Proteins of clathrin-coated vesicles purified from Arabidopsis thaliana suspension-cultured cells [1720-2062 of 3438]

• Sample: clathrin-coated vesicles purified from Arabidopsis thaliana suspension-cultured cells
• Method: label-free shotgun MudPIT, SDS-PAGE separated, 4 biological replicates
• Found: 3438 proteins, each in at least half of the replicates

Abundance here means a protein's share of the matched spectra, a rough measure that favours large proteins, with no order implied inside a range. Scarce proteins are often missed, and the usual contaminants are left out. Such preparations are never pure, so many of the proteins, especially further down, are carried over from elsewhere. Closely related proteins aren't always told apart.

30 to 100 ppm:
• ABC1, Protein ABC transporter 1, mitochondrial [Q9SBB2]
• ABCB27, ABC transporter B family member 27 [Q0WML0]
• ABCC3, ABC transporter C family member 3 [Q9LK64]
• ACA4, Calcium-transporting ATPase 4, plasma membrane-type [O22218]
• ACBP6, Acyl-CoA-binding domain-containing protein 6 [P57752]
• ACX2, Acyl-coenzyme A oxidase 2, peroxisomal [O65201]
• AGD3, ADP-ribosylation factor GTPase-activating protein AGD3 [Q5W7F2]
• AGP31, Non-classical arabinogalactan protein 31 [Q9FZA2]
• AHA9, ATPase 9, plasma membrane-type [Q42556]
• AHASS2, Acetolactate synthase small subunit 2, chloroplastic [Q9FFF4]
• AK1, Aspartokinase 1, chloroplastic [Q9LYU8]
• AL4, PHD finger protein ALFIN-LIKE 4 [O81488]
• ALY1, THO complex subunit 4A [Q8L773]
• APC6, Anaphase-promoting complex subunit 6 [B3DNN5]
• ARP6, Actin-related protein 6 [Q8LGE3]
• ASP3, Aspartate aminotransferase 3, chloroplastic [P46644]
• AT1G05960, ARM repeat superfamily protein
• At1g06760, Histone H1.1 [P26568]
• At1g10850, Leucine-rich repeat protein kinase family protein [AT1G10850]
• At1g13690, (thale cress) hypothetical protein [AT1G13690]
• At1g13930, Nodulin-related protein 2 [Q9XI93]
• At1g14710, (thale cress) hypothetical protein [AT1G14710]
• At1g16740, Ribosomal protein L20 [AT1G16740]
• At1g26550, FKBP-like peptidyl-prolyl cis-trans isomerase family protein [AT1G26550]
• At1g27900, Probable pre-mRNA-splicing factor ATP-dependent RNA helicase DEAH4 [Q93Y16]
• AT1G29820.1, Magnesium transporter CorA-like family protein
• At1g29880, Glycine--tRNA ligase, mitochondrial 1 [O23627]
• At1g30240, Uncharacterized protein At1g30240 [AT1G30240]
• At1g30440, BTB/POZ domain-containing protein At1g30440 [Q9S9Q9]
• At1g47710, Serpin-ZX [Q9S7T8]
• At1g49730, Probable receptor-like protein kinase At1g49730 [Q9FX99]
• At1g50910, unknown protein [AT1G50910]
• At1g52740, Probable histone H2A variant 3 [Q9C944]
• At1g53430, Probable LRR receptor-like serine/threonine-protein kinase At1g53430 [C0LGG8]
• At1g57700, Protein kinase superfamily protein [AT1G57700]
• At1g63780, Ribosomal RNA processing Brix domain protein [AT1G63780]
• At1g65220, ARM repeat superfamily protein [AT1G65220]
• At1g69340, appr-1-p processing enzyme family protein [AT1G69340]
• At1g72340, NagB/RpiA/CoA transferase-like superfamily protein [AT1G72340]
• At1g74010, Calcium-dependent phosphotriesterase superfamily protein [AT1G74010]
• At1g78040, Pollen Ole e 1 allergen and extensin family protein [AT1G78040]
• AT1G80620.1, S15/NS1, RNA-binding protein
• At2g01080, Late embryogenesis abundant (LEA) hydroxyproline-rich glycoprotein family [AT2G01080]
• At2g03820, nonsense-mediated mRNA decay NMD3 family protein [AT2G03820]
• At2g04520, Nucleic acid-binding, OB-fold-like protein [AT2G04520]
• At2g19130, G-type lectin S-receptor-like serine/threonine-protein kinase At2g19130 [O64477]
• At2g21250, NAD(P)-linked oxidoreductase superfamily protein [AT2G21250]
• At2g21290, Small ribosomal subunit protein bTHXm [Q9SJU8]
• At2g24230, Probable LRR receptor-like serine/threonine-protein kinase At2g24230 [C0LGK9]
• At2g25760, Protein kinase family protein [AT2G25760]
• At2g28600, P-loop containing nucleoside triphosphate hydrolases superfamily protein [AT2G28600]
• At2g29210, splicing factor PWI domain-containing protein [AT2G29210]
• At2g32240, At2g32240/F22D22.1 [AT2G32240]
• At2g34357, ARM repeat superfamily protein [AT2G34357]
• At2g34970, Trimeric LpxA-like enzyme [AT2G34970]
• At2g36410, Family of unknown function (DUF662) [AT2G36410]
• At2g37110, PLAC8 family protein [AT2G37110]
• At2g39670, Radical SAM superfamily protein [AT2G39670]
• At2g39910, Uncharacterized protein At2g39910 [Q8GXP4]
• At2g40980, Protein kinase superfamily protein [AT2G40980]
• At2g44640, FUNCTIONS IN: molecular_function unknown [AT2G44640]
• At2g44710, RNA-binding (RRM/RBD/RNP motifs) family protein [AT2G44710]
• At2g46560, transducin family protein / WD-40 repeat family protein [AT2G46560]
• At2g47680, DExH-box ATP-dependent RNA helicase DExH8 [O22243]
• At3g02760, Histidine--tRNA ligase, cytoplasmic [F4IYF8]
• At3g02900, Low-density receptor-like protein [AT3G02900]
• At3g03940, Protein kinase family protein [AT3G03940]
• AT3G04260.1, plastid transcriptionally active 3
• At3g05050, Protein kinase superfamily protein [AT3G05050]
• At3g05500, REF/SRPP-like protein At3g05500 [Q9MA63]
• At3g09100, mRNA capping enzyme family protein [AT3G09100]
• At3g11560, Uncharacterized protein At3g11560 [AT3G11560]
• At3g13410, unknown protein [AT3G13410]
• At3g13990, Kinase-related protein of unknown function (DUF1296) [AT3G13990]
• At3g18050, unknown protein [AT3G18050]
• At3g23600, alpha/beta-Hydrolases superfamily protein [AT3G23600]
• At3g33530, Transducin family protein / WD-40 repeat family protein [AT3G33530]
• At3g42725, Putative membrane lipoprotein [AT3G42725]
• At3g47200, UPF0481 protein At3g47200 [Q9SD53]
• At3g52990, Pyruvate kinase family protein [AT3G52990]
• At3g55960, Haloacid dehalogenase-like hydrolase (HAD) superfamily protein [AT3G55960]
• At3g57940, RNA cytidine acetyltransferase 2 [Q9M2Q4]
• At3g58760, Integrin-linked protein kinase family [AT3G58760]
• AT3G59650, mitochondrial ribosomal protein L51/S25/CI-B8 family protein
• At4g02290, Endoglucanase 17 [O81416]
• AT4G08810.1, calcium ion binding
• At4g13780, Methionine--tRNA ligase, cytoplasmic [Q9SVN5]
• AT4G17720.1, RNA-binding (RRM/RBD/RNP motifs) family protein
• At4g18070, AT4G18070 protein [AT4G18070]
• At4g23540, ARM repeat superfamily protein [AT4G23540]
• AT4G24610, unknown protein
• At4g27640, ARM repeat superfamily protein [AT4G27640]
• At4g28400, Probable protein phosphatase 2C 58 [Q93YW5]
• At4g31170, non-specific serine/threonine protein kinase [AT4G31170]
• At4g34500, Probable receptor-like serine/threonine-protein kinase At4g34500 [Q6NKZ9]
• At4g35785, RNA-binding (RRM/RBD/RNP motifs) family protein [AT4G35785]
• At4g39420, unknown protein [AT4G39420]
• At4g39955, alpha/beta-Hydrolases superfamily protein [AT4G39955]
• AT4G39960.1, Molecular chaperone Hsp40/DnaJ family protein
• At5g08420, RNA-binding KH domain-containing protein [AT5G08420]
• AT5G08450.1
• At5g09770, Ribosomal protein L17 family protein [AT5G09770]
• At5g13260, unknown protein [AT5G13260]
• At5g13850, Nascent polypeptide-associated complex subunit alpha-like protein 3 [Q6ICZ8]
• At5g14050, U3 small nucleolar RNA-associated protein 18 homolog [Q9FMU5]
• At5g17000, Zinc-binding dehydrogenase family protein [AT5G17000]
• At5g23535, KOW domain-containing protein [AT5G23535]
• At5g26110, Protein kinase superfamily protein [AT5G26110]
• At5g26850, AT5G26850 protein [AT5G26850]
• At5g47540, Putative MO25-like protein At5g47540 [Q9FGK3]
• At5g50860, Protein kinase superfamily protein [AT5G50860]
• At5g53070, Ribosomal protein L9/RNase H1 [AT5G53070]
• AT5G56020.1, Got1/Sft2-like vescicle transport protein family
• At5g58150, Probably inactive leucine-rich repeat receptor-like protein kinase At5g58150 [Q9LVN2]
• At5g60250, zinc finger (C3HC4-type RING finger) family protein [AT5G60250]
• At5g63905, unknown protein [AT5G63905]
• At5g65950, FUNCTIONS IN: molecular_function unknown [AT5G65950]
• ATL16, RING-H2 finger protein ATL16 [Q9LSW9]
• AUX1, Auxin transporter protein 1 [Q96247]
• B'ETA, Serine/threonine protein phosphatase 2A 59 kDa regulatory subunit B' eta isoform [Q9LU89]
• B120, G-type lectin S-receptor-like serine/threonine-protein kinase B120 [O81906]
• BAK1, BRASSINOSTEROID INSENSITIVE 1-associated receptor kinase 1 [Q94F62]
• BIG5, Brefeldin A-inhibited guanine nucleotide-exchange protein 5 [F4IXW2]
• BON3, Protein BONZAI 3 [Q5XQC7]
• BRIX1-1, Ribosome biogenesis protein BRX1 homolog 1 [Q9LE16]
• CAC2, Biotin carboxylase, chloroplastic [O04983]
• CAD7/CAD8, Cinnamyl alcohol dehydrogenase 7 [Q02971]
• CAT2, Cationic amino acid transporter 2, vacuolar [Q9ASS7]
• CAT6, Cationic amino acid transporter 6, chloroplastic [Q9LZ20]
• CAT8, Cationic amino acid transporter 8, vacuolar [Q9SHH0]
• CAT9, Cationic amino acid transporter 9, chloroplastic [Q9C5D6]
• CBL1, Calcineurin B-like protein 1 [O81445]
• CBSDUF6, DUF21 domain-containing protein At4g33700 [Q8VZI2]
• CESA6, Cellulose synthase A catalytic subunit 6 [UDP-forming] [Q94JQ6]
• CIPK23, CBL-interacting serine/threonine-protein kinase 23 [Q93VD3]
• CIPK26, CBL-interacting serine/threonine-protein kinase 26 [Q84VQ3]
• CK1, Probable choline kinase 1 [Q9M9H6]
• CKA1, Casein kinase II subunit alpha-1 [Q08467]
• CLPP2, ATP-dependent Clp protease proteolytic subunit 2, mitochondrial [Q9FN42]
• CML27, Probable calcium-binding protein CML27 [Q9LE22]
• COPT5, Copper transporter 5 [Q93VM8]
• COV1/LCV1, Protein CONTINUOUS VASCULAR RING 1 [F4IUE7]
• CPK33, Calcium-dependent protein kinase 33 [Q9C6P3]
• CPK6, Calcium-dependent protein kinase 6 [Q38872]
• CPSF30, 30-kDa cleavage and polyadenylation specificity factor 30 [A9LNK9]
• CRK17, Cysteine-rich receptor-like protein kinase 17 [Q8L710]
• CRK18, Cysteine-rich receptor-like protein kinase 18 [Q8RX80]
• CRK19, Cysteine-rich receptor-like protein kinase 19 [Q8GWJ7]
• CRYD, Cryptochrome DASH, chloroplastic/mitochondrial [Q84KJ5]
• CSLD2, Cellulose synthase-like protein D2 [Q9LFL0]
• CUL3B, Cullin-3B [Q9C9L0]
• CUL4, Cullin-4 [Q8LGH4]
• CUV, Pre-mRNA-splicing factor ATP-dependent RNA helicase DEAH7 [F4K2E9]
• CYP63, Peptidyl-prolyl cis-trans isomerase CYP63 [Q9LY75]
• CYP73A5, Trans-cinnamate 4-monooxygenase [P92994]
• CYTB5-D, Cytochrome B5 isoform D [Q9ZWT2]
• CYTB5-E, Cytochrome b5 isoform E [Q42342]
• DDB1A, DNA damage-binding protein 1a [Q9M0V3]
• DDI1, Protein DNA-DAMAGE INDUCIBLE 1 [Q1EBV4]
• DEK3, DEK domain-containing chromatin-associated protein 3 [Q9SUA1]
• DIT2-1, Dicarboxylate transporter 2.1, chloroplastic [Q9FMF7]
• DPB2, DNA polymerase epsilon subunit B [Q500V9]
• DRP1E, Phragmoplastin DRP1E [Q9FNX5]
• DRP2B, Dynamin-2B [Q9LQ55]
• EIF4G, Eukaryotic translation initiation factor 4G [Q76E23]
• ELF5A-3, Eukaryotic translation initiation factor 5A-3 [Q9C505]
• ELP1, Elongator complex protein 1 [Q9FNA4]
• ENGASE1, Cytosolic endo-beta-N-acetylglucosaminidase 1 [F4JZC2]
• ERG, GTP-binding protein ERG [O82653]
• EXPA13, Expansin-A13 [Q9M9P0]
• FH10, Formin-like protein 10 [Q9SRR2]
• FKBP62, Peptidyl-prolyl cis-trans isomerase FKBP62 [Q38931]
• FLA10, Fasciclin-like arabinogalactan protein 10 [Q9LZX4]
• FTSH11, ATP-dependent zinc metalloprotease FTSH 11, chloroplastic/mitochondrial [Q9FGM0]
• GAD1, Glutamate decarboxylase 1 [Q42521]
• GAPA1, Glyceraldehyde-3-phosphate dehydrogenase GAPA1, chloroplastic [P25856]
• GAUT1, Polygalacturonate 4-alpha-galacturonosyltransferase [Q9LE59]
• GCP4, Gamma-tubulin complex component 4 [Q9M350]
• GFL, 109 kDa U5 small nuclear ribonucleoprotein component GFL [F4JWP9]
• GLN1-3, Glutamine synthetase cytosolic isozyme 1-3 [Q9LVI8]
• GOS11, Golgi SNAP receptor complex member 1-1 [Q9LMP7]
• GYRBM, DNA gyrase subunit B, mitochondrial [Q94BZ7]
• HDA15, Histone deacetylase 15 [Q8GXJ1]
• HINT1, Adenylylsulfatase HINT1 [Q8GUN2]
• HIPP05, Heavy metal-associated isoprenylated plant protein 5 [Q9SJL2]
• HP30-1, Chloroplastic import inner membrane translocase subunit HP30-1 [Q9SCK3]
• HS1, Stress-response A/B barrel domain-containing protein HS1 [Q9LUV2]
• HSP70-9, Heat shock 70 kDa protein 9, mitochondrial [Q8GUM2]
• HTD1, Protein HEAT STRESS TOLERANT DWD 1 [Q9ZUN8]
• IDH3, Isocitrate dehydrogenase [NAD] regulatory subunit 3, mitochondrial [O81796]
• ILL4, IAA-amino acid hydrolase ILR1-like 4 [O04373]
• IMK3, Probable leucine-rich repeat receptor-like protein kinase IMK3 [C0LGP9]
• IMPA4, Importin subunit alpha-4 [O80480]
• IMPDH, Inosine-5'-monophosphate dehydrogenase 1 [P47996]
• KDSA2/KDSA1, 2-dehydro-3-deoxyphosphooctonate aldolase 2 [Q6NQL4]
• KIN13B, Kinesin-like protein KIN-13B [Q940Y8]
• KLCR3, Protein KINESIN LIGHT CHAIN-RELATED 3 [F4HSX9]
• KOR2, Endoglucanase 7 [O04478]
• KPNB1, Importin subunit beta-1 [Q9FJD4]
• KU70, ATP-dependent DNA helicase 2 subunit KU70 [Q9FQ08]
• LFR, Armadillo repeat-containing protein LFR [Q9LS90]
• LHT1, Lysine histidine transporter 1 [Q9FKS8]
• LIP5, Protein HOMOLOG OF MAMMALIAN LYST-INTERACTING PROTEIN 5 [Q9SZ15]
• LPP1, Lipid phosphate phosphatase 1 [Q9ZU49]
• LRK10L-1.1, LEAF RUST 10 DISEASE-RESISTANCE LOCUS RECEPTOR-LIKE PROTEIN KINASE-like 1.1 [Q9C6K9]
• MED26C, Probable mediator of RNA polymerase II transcription subunit 26c [F4KFC7]
• MIRO1, Mitochondrial Rho GTPase 1 [Q8RXF8]
• MLO8, MLO-like protein 8 [O22757]
• MPA1, Puromycin-sensitive aminopeptidase [Q8H0S9]
• MPK8, Mitogen-activated protein kinase 8 [Q9LM33]
• MSR1, Protein MANNAN SYNTHESIS-RELATED 1 [Q9LU40]
• MTERF4, Transcription termination factor MTERF4, chloroplastic [Q9ZT96]
• MTHFR1, Methylenetetrahydrofolate reductase (NADH) 1 [Q9SE60]
• NAP1;1, Nucleosome assembly protein 1;1 [Q9SZI2]
• NDB4, External alternative NAD(P)H-ubiquinone oxidoreductase B4, mitochondrial [Q9SKT7]
• NHL13, NDR1/HIN1-like protein 13 [Q9ZVD2]
• NHX1, Sodium/hydrogen exchanger 1 [Q68KI4]
• NIFS1, Cysteine desulfurase, mitochondrial [O49543]
• NMT1, Glycylpeptide N-tetradecanoyltransferase 1 [Q9LTR9]
• NOB1, RNA-binding NOB1-like protein [Q9FLL1]
• NOC4, Protein NUCLEOLAR COMPLEX ASSOCIATED 4 [F4IMH3]
• NPF6.3, Protein NRT1/ PTR FAMILY 6.3 [Q05085]
• NRAMP3, Metal transporter Nramp3 [Q9SNV9]
• NRPB1, DNA-directed RNA polymerase II subunit RPB1 [P18616]
• NRT2.7, High affinity nitrate transporter 2.7 [Q9LYK2]
• NRT3.1, High-affinity nitrate transporter 3.1 [Q9FGS5]
• NTF2B, Nuclear transport factor 2B [Q9C7F5]
• OBGL, GTP-binding protein OBGC, chloroplastic [Q8L7L0]
• OEP161, Outer envelope pore protein 16-1, chloroplastic [Q9ZV24]
• OEP37, Outer envelope pore protein 37, chloroplastic [O80565]
• OEP80, Outer envelope protein 80, chloroplastic [Q9C5J8]
• ORC2, Origin of replication complex subunit 2 [Q38899]
• PAT05, Probable protein S-acyltransferase 5 [Q9M306]
• PBL17, Probable serine/threonine-protein kinase PBL17 [Q8H1E3]
• PCN, WD repeat-containing protein PCN [Q8RXU6]
• PDCB1, PLASMODESMATA CALLOSE-BINDING PROTEIN 1 [Q9FNQ2]
• PDS, 15-cis-phytoene desaturase, chloroplastic/chromoplastic [Q07356]
• PDS5A, Sister chromatid cohesion protein PDS5 homolog A [B6EUB3]
• PDS5C, Sister chromatid cohesion protein PDS5 homolog C [Q8GUP3]
• PEPR1, Leucine-rich repeat receptor-like protein kinase PEPR1 [Q9SSL9]
• PES1, Phytyl ester synthase 1, chloroplastic [Q9ZVN2]
• PGIP2, Polygalacturonase inhibitor 2 [Q9M5J8]
• PGL2, Probable 6-phosphogluconolactonase 2 [Q8LG70]
• PHO1-H10, Phosphate transporter PHO1 homolog 10 [Q6R8G0]
• PHR1, Deoxyribodipyrimidine photo-lyase [Q9SB00]
• PIRL9, Plant intracellular Ras-group-related LRR protein 9 [Q8VYG9]
• PLC7, Phosphoinositide phospholipase C 7 [Q9LY51]
• PLT4, Probable polyol transporter 4 [Q0WUU6]
• PME64, Probable pectinesterase/pectinesterase inhibitor 64 [Q8L7Q7]
• PMR6, Probable pectate lyase 13 [Q93Z04]
• POT13, Potassium transporter 13 [Q8LPL8]
• PPA2, Soluble inorganic pyrophosphatase 2 [P21216]
• PPC6-1, Probable protein phosphatase 2C 33 [Q9M8R7]
• PRA1E, PRA1 family protein E [Q9FRR1]
• PRF2, Profilin-2 [Q42418]
• PRXIIB, Peroxiredoxin-2B [Q9XEX2]
• PSBS, Photosystem II 22 kDa protein, chloroplastic [Q9XF91]
• QQT2, GPN-loop GTPase QQT2 [Q8W586]
• RABA6A, Ras-related protein RABA6a [Q9C9U7]
• RABE1A, Ras-related protein RABE1a [O24466]
• RABG3F, Ras-related protein RABG3f [Q9LS94]
• RANBPM, Ran-binding protein M homolog [F4HYD7]
• RDM3, Protein RNA-directed DNA methylation 3 [F4JW79]
• RFC1, Replication factor C subunit 1 [Q9C587]
• RH10, DEAD-box ATP-dependent RNA helicase 10 [Q8GY84]
• RH17, DEAD-box ATP-dependent RNA helicase 17 [Q7XJN0]
• RH29, Putative DEAD-box ATP-dependent RNA helicase 29 [O49289]
• RH32, DEAD-box ATP-dependent RNA helicase 32 [Q9FFT9]
• RH51, DEAD-box ATP-dependent RNA helicase 51 [Q9LIH9]
• RH57, DEAD-box ATP-dependent RNA helicase 57 [Q84TG1]
• RHM3, Trifunctional UDP-glucose 4,6-dehydratase/UDP-4-keto-6-deoxy-D-glucose 3,5-epimerase/UDP-4-keto-L-rhamnose-reductase RHM3 [Q9LH76]
• RIN4, RPM1-interacting protein 4 [Q8GYN5]
• RMD5, Protein RMD5 homolog [Q9T075]
• RNC1, Ribonuclease III domain-containing protein RNC1, chloroplastic [Q9SZV0]
• RNL, tRNA ligase 1 [Q0WL81]
• RNR1, Ribonucleoside-diphosphate reductase large subunit [Q9SJ20]
• RNU1, U1 small nuclear ribonucleoprotein 70 kDa [Q42404]
• rpl16, Large ribosomal subunit protein uL16c [P56793]
• RPL2-N, Large ribosomal subunit protein uL2mz, N-terminal part [P93311]
• RPL21M, Large ribosomal subunit protein bL21m [Q8L9A0]
• RPL22C, Large ribosomal subunit protein eL22y [Q9FE58]
• RPL24C, Probable ribosome biogenesis protein RLP24 [O22165]
• RPL27, Large ribosomal subunit protein bL27c [Q9FLN4]
• RPN2, Dolichyl-diphosphooligosaccharide--protein glycosyltransferase subunit 2 [Q93Z16]
• rpoB, DNA-directed RNA polymerase subunit beta [P50546]
• RPP13, Disease resistance protein RPP13 [Q9M667]
• RPS1, Small ribosomal subunit protein bS1c [Q93VC7]
• rps15, Small ribosomal subunit protein uS15c [P56805]
• RPS3B, Small ribosomal subunit protein uS3y [Q9M339]
• RRC1, Protein RRC1 [Q9C5J3]
• RSZ22A, Serine/arginine-rich splicing factor RSZ22A [Q9SJA6]
• SAR1A, Small COPII coat GTPase SAR1A [O04834]
• SAT5, Serine acetyltransferase 5 [Q42538]
• SCPL34, Serine carboxypeptidase-like 34 [Q0WPR4]
• SDE3, Probable RNA helicase SDE3 [Q8GYD9]
• SEC15A, Exocyst complex component SEC15A [Q9LXX6]
• SEC5B, Exocyst complex component SEC5B [F4HWE6]
• SERK1, Somatic embryogenesis receptor kinase 1 [Q94AG2]
• SMT2, 24-methylenesterol C-methyltransferase 2 [Q39227]
• SMU1, Suppressor of mec-8 and unc-52 protein homolog 1 [Q8W117]
• SPK1, Guanine nucleotide exchange factor SPIKE 1 [Q8SAB7]
• SPP2, Probable sucrose-phosphatase 2 [Q9SJ66]
• SRF8, Protein STRUBBELIG-RECEPTOR FAMILY 8 [Q6R2J8]
• STIPL1, Septin and tuftelin-interacting protein 1 homolog 1 [Q9SHG6]
• SULTR3;5, Probable sulfate transporter 3.5 [Q94LW6]
• SYT5, Synaptotagmin-5 [Q8L706]
• SZE1, Serine/threonine-protein kinase SZE1 [Q8L617]
• TAAC, Thylakoid ADP,ATP carrier protein, chloroplastic [Q9M024]
• TAF5, Transcription initiation factor TFIID subunit 5 [Q6S7B0]
• TAF6, Transcription initiation factor TFIID subunit 6 [Q9MAU3]
• TBL2, Protein trichome birefringence-like 2 [Q8VYR3]
• TBL36, Protein trichome birefringence-like 36 [Q940H3]
• TBR, Protein trichome birefringence [Q9FG35]
• TEB, Protein TEEBE [O22940]
• TET9, Tetraspanin-9 [Q9M0B7]
• TIC32, Short-chain dehydrogenase TIC 32, chloroplastic [A2RVM0]
• TIC40, Protein TIC 40, chloroplastic [Q9FMD5]
• TOL3, TOM1-like protein 3 [Q9LPL6]
• TOL7, TOM1-like protein 7 [F4KAU9]
• TON2, Probable serine/threonine-protein phosphatase 2A regulatory subunit B'' subunit TON2 [Q9FEE2]
• TOPP1/TOPP2, Serine/threonine-protein phosphatase PP1 isozyme 1 [P30366]
• TOZ, Protein TORMOZ EMBRYO DEFECTIVE [Q9LFE2]
• TRX5, Thioredoxin H5 [Q39241]
• U1A, U1 small nuclear ribonucleoprotein A [Q39244]
• U2AF35A/U2AF35B, Splicing factor U2af small subunit A [Q9S709]
• UBA1, Ubiquitin-activating enzyme E1 1 [P93028]
• UBP3, Ubiquitin carboxyl-terminal hydrolase 3 [O24454]
• UEV1D, Ubiquitin-conjugating enzyme E2 variant 1D [Q9SVD7]
• UKL2, Uridine/cytidine kinase UKL1, chloroplastic [Q9LK34]
• VPS11, Vacuolar protein-sorting-associated protein 11 homolog [Q9SJ40]
• VPS24-1, Vacuolar protein sorting-associated protein 24 homolog 1 [Q9FFB3]
• VPS26A, Vacuolar protein sorting-associated protein 26A [Q9FJD0]
• VPS33, Vacuolar protein-sorting-associated protein 33 homolog [Q94KJ7]
• VPS41, Vacuolar protein sorting-associated protein 41 homolog [P93043]
• WDR55, WD repeat-containing protein 55 [O80775]
• XLG3, Extra-large guanine nucleotide-binding protein 3 [Q9C516]
• XPD, General transcription and DNA repair factor IIH helicase subunit XPD [Q8W4M7]
• ZIP11, Zinc transporter 11 [Q94EG9]

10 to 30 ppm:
• ADF3, Actin-depolymerizing factor 3 [Q9ZSK4]
• AOX1A, Ubiquinol oxidase 1a, mitochondrial [Q39219]
• At5g57000, Uncharacterized protein At5g57000 [AT5G57000]
• HIPP25, Heavy metal-associated isoprenylated plant protein 25 [O49613]
• KUA1, Transcription factor KUA1 [Q9LVS0]